Diaminopimelic acid

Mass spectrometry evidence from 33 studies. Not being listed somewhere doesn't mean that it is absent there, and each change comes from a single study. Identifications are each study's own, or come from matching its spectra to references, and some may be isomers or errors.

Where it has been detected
* blood serum (Mus musculus): 5 studies
* feces (Homo sapiens): 4 studies
* blood plasma (Homo sapiens): 2 studies
* urine (Homo sapiens): 2 studies
* feces (Mus musculus): 2 studies
* colon contents (Mus musculus): 2 studies
* cecal contents (Mus musculus): 2 studies
* L1 larva (Caenorhabditis elegans): 1 study
* blood plasma (Capra hircus): 1 study
* milk (Capra hircus): 1 study
* blood serum (Homo sapiens): 1 study
* saliva (Homo sapiens): 1 study
* blood (Homo sapiens): 1 study
* cecum (Mus musculus): 1 study
* cerebrospinal fluid (Mus musculus): 1 study
* lung (Mus musculus): 1 study
* liver (Mus musculus): 1 study
* stomach contents (Mus musculus): 1 study
* proximal small intestine contents (Mus musculus): 1 study
* mid small intestine contents (Mus musculus): 1 study
* distal small intestine contents (Mus musculus): 1 study
* kidney (Mus musculus): 1 study
* blood plasma (Mus musculus): 1 study
* extensor digitorum longus muscle (Mus musculus): 1 study
* soleus muscle (Mus musculus): 1 study
* leaf (Oryza sativa): 1 study
* rumen fluid (Ovis aries): 1 study
* cultured cells (Sinorhizobium meliloti): 1 study
* feces (microbial community with Homo sapiens): 1 study

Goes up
* 24 h after C. difficile challenge vs before challenge — cecal content of cefoperazone-treated adult C57BL/6 mice — 3.2× (n=7)
* 30 h after C. difficile challenge vs before challenge — cecal content of cefoperazone-treated adult C57BL/6 mice — 6.9× (n=7)
* grain-based chow vs low-fiber purified diet, both with anti-PD-1 — feces of female C57BL/6J mice bearing subcutaneous tumors — 3.6× (n=6)
* Cox10 knockout vs Cox10 floxed control — liver of adult mice with AAV-mediated hepatocyte Cox10 deletion or floxed controls — 2.2× (n=5)

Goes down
* low-fiber purified diet vs chow, both with anti-PD-1 — serum of female C57BL/6J mice bearing subcutaneous tumors — 1.6× (n=8)
* amoxicillin vs vehicle — luminal contents of the cecum of C57BL/6 mice — 1.6× (n=6)
* amoxicillin vs vehicle — luminal contents of the colon of C57BL/6 mice — 1.7× (n=5)
* amoxicillin vs vehicle — luminal contents of the distal small intestine of C57BL/6 mice — 4.5× (n=6)
* compound 25 vs DMSO — magnet-purified trophozoite-stage Plasmodium falciparum 3D7-infected human red blood cells — 1.9× (n=4)
* amoxicillin vs vehicle — luminal contents of the mid small intestine of C57BL/6 mice — 3.5× (n=6)